# Rattus norvegicus Stt3a (Dolichyl-diphosphooligosaccharide--protein glycosyltransferase subunit STT3A)

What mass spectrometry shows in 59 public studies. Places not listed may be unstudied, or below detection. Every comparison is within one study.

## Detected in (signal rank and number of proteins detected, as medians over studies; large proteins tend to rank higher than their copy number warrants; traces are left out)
• prostate; no. 150 of 3900 (1 study)
• submandibular gland; no. 220 of 4700 (1 study)
• biotube graft; no. 200 of 1600 (1 study)
• R28 cells; no. 380 of 4200 (1 study)
• liver microtissues; no. 210 of 880 (1 study)
• INS-1E cells; no. 630 of 6300 (2 studies, 580 to 680)
• bone marrow mesenchymal stromal cells; no. 680 of 7300 (1 study)
• cardiomyocyte-neuron co-culture; no. 420 of 2500 (1 study)
• atrial cardiomyocytes; no. 600 of 4400 (1 study)
• RCS cells; no. 570 of 3400 (1 study)
• cardiac fibroblasts; no. 540 of 2800 (1 study)
• cultured neuronal cells; no. 820 of 6300 (1 study)
• periodontal ligament; no. 290 of 600 (1 study)
• astrocytes; no. 590 of 2200 (2 studies, 530 to 650)
• liver; no. 740 of 3500 (6 studies, 520 to 2100)
• spermatocytes; no. 870 of 4300 (1 study)
• spermatids; no. 920 of 4200 (1 study)
• trigeminal ganglion; no. 1100 of 4800 (1 study)
• Sertoli cells; no. 1000 of 4400 (1 study)
• C6 cells; no. 470 of 770 (1 study)
• oligodendrocyte precursor cells; no. 1000 of 3400 (1 study)
• blood; no. 640 of 1400 (1 study)
• testis; no. 1300 of 4400 (2 studies, 1000 to 1600)
• PC12 cells; no. 1200 of 3600 (1 study)
• cortical neurons; no. 1200 of 3300 (2 studies, 820 to 1600)
• INS-1 cells; no. 1600 of 5000 (1 study)
• neurointermediate lobe of pituitary; no. 2000 of 7400 (2 studies, 1800 to 2100)
• kidney; no. 1700 of 5100 (3 studies, 1200 to 1900)
• cochlea; no. 1100 of 2000 (1 study)
• colon; no. 1000 of 1800 (1 study)
• right atrium; no. 1900 of 5700 (1 study)
• lung; no. 1800 of 5100 (1 study)
• medial prefrontal cortex; no. 1700 of 4500 (1 study)
• cardiomyocytes; no. 1800 of 4000 (3 studies, 740 to 1900)
• heart left ventricle; no. 1700 of 3300 (2 studies, 1300 to 2100)
• nucleus accumbens; no. 2200 of 5900 (2 studies, 1900 to 2500)
• left atrium; no. 2300 of 5600 (1 study)
• hippocampus; no. 2400 of 5600 (5 studies, 780 to 2800)
• left ventricle; no. 2400 of 5400 (1 study)
• frontal cortex; no. 2500 of 5800 (2 studies, 2400 to 2600)
• heart; no. 2200 of 4400 (3 studies, 1400 to 3000)
• thymus; no. 2100 of 3800 (1 study)
• skeletal muscle; no. 2100 of 3400 (1 study)
• right ventricle; no. 2700 of 5300 (1 study)
• medial amygdala; no. 2500 of 4500 (1 study)
• spinal cord; no. 4500 of 7100 (1 study)

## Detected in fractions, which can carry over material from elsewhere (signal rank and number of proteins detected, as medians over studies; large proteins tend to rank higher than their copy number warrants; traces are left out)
• L6 myoblasts, membranes; no. 110 of 6200 (1 study)
• INS-1E cells, membranes; no. 240 of 9300 (1 study)
• INS-1E cells, nucleus; no. 860 of 9300 (1 study)
• liver, microsomes; no. 920 of 5400 (1 study)
• frontal cortex, synaptosomes; no. 1600 of 6700 (1 study)

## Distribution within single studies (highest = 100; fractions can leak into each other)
• fractions of INS-1E cells: membranes 100, nucleus 43, whole 41, cytoplasm 1

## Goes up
• doxorubicin vs saline — hearts of young Sprague-Dawley rats, males and females pooled — 1.5-fold (n=6)
• pregnancy (day 18 of gestation) vs non-pregnant — liver of adult female Wistar rats — 1.8-fold (n=7)
• Tbx18 transduction vs GFP transduction — neonatal rat ventricular myocytes in culture — 1.4-fold (n=5)

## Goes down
• 3 days of differentiation vs undifferentiated myoblasts — membrane-enriched fraction of rat L6 myoblast cell line differentiated into myotubes — 1.5-fold (n=3)
• 7-day myotubes vs undifferentiated myoblasts — membrane-enriched fraction of rat L6 myoblast cell line differentiated into myotubes — 2.1-fold (n=3)

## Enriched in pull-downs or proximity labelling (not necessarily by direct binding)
• PDE2A2-mCherry pull-down vs mCherry alone — RFP-Trap pull-downs from neonatal rat ventricular myocytes — quantified only in PDE2A2 bait (n=3)
• PDE3A1-mCherry pull-down vs mCherry alone — RFP-Trap pull-downs from neonatal rat ventricular myocytes — quantified only in PDE3A1 bait (n=3)

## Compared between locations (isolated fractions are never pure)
• brain vs liver — Rattus norvegicus — 2.7-fold lower (n=3)
• cytoplasm vs total lysate — Rattus norvegicus INS-1E cells — 55-fold lower (n=3)
• membrane fraction vs total lysate — Rattus norvegicus INS-1E cells — 2-fold higher (n=3)
• kidney vs liver — Rattus norvegicus — 2.2-fold lower (n=3)
• right atrium vs right ventricle — heart tissue of rats — 2.1-fold higher (n=3)